**Escherichia coli gor – Glutathione reductase**

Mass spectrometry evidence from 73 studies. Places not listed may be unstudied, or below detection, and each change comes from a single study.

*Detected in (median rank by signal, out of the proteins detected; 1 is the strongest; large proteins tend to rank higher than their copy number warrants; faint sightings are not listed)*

• cultured cells (Escherichia coli with Eggerthella lenta)  #240 of 1300 (1 study)
• cultured cells (Escherichia coli with Escherichia virus T7)  #380 of 2700 (1 study)
• cultured cells (Escherichia coli with Piromyces finnis)  #400 of 1600 (1 study)
• adhered cells  #370 of 1000 (1 study)
• cultured cells  #480 of 1700 (62 studies, middle half 370 to 640)
• biofilm  #560 of 2100 (2 studies, 380 to 750)
• cultured cells (Escherichia coli with Escherichia phage hildybeyeler)  #670 of 2400 (1 study)

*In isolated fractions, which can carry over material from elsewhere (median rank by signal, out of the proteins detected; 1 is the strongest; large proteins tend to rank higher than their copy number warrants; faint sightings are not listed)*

• cultured cells, extracellular vesicles  #10 of 580 (1 study)
• culture medium (Escherichia phage lambda with Escherichia coli)  #250 of 1500 (1 study)
• cultured cells, soluble fraction  #330 of 2100 (1 study)
• cultured cells, soluble high molecular weight fraction  #480 of 1800 (1 study)

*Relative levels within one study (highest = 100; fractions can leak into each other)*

• fractions of cultured cells: Tris-soluble fraction 100

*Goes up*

• EPEC-1 TirAA infection (2 h) vs uninfected [human SNU-C5 colorectal cancer cells]: 17× (n=2)

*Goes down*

• hfq deletion vs wild type [Escherichia coli K-12 MG1655 cells grown in Gutnick minimal medium and nitrogen-starved for 24 h]: 1.3× (n=3)
• K4M* strain vs K4e parental strain, during mevalonate production [engineered formatotrophic Escherichia coli K4 strains carrying the mevalonate pathway plasmid]: 2.6× (n=4)
• evolved K4Me1 vs K4e parental strain, during mevalonate production [engineered formatotrophic Escherichia coli K4 strains carrying the mevalonate pathway plasmid]: 2.4× (n=4)
• K4M* strain vs K4e parental strain [engineered formatotrophic Escherichia coli K4 strains]: 2.9× (n=3)
• evolved K4Me1 vs K4e parental strain [engineered formatotrophic Escherichia coli K4 strains]: 4.2× (n=3)
• evolved K4Me2 vs K4e parental strain [engineered formatotrophic Escherichia coli K4 strains]: 2.2× (n=3)

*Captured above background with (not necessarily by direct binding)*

• Ap3A photoaffinity probe with UV vs beads only [streptavidin pull-downs from wild-type Escherichia coli cell lysate]: quantified only in Ap3A probe (n=3)
• Ap3A photoaffinity probe vs control compound con-1 [streptavidin pull-downs from wild-type Escherichia coli cell lysate]: quantified only in Ap3A probe (n=3)

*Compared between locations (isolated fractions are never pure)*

• Tris/Triton X-100-soluble fraction vs Tris-soluble fraction [Escherichia coli K-12 MG1655 cells grown in LB to early stationary phase]: quantified only in Tris-soluble (n=3)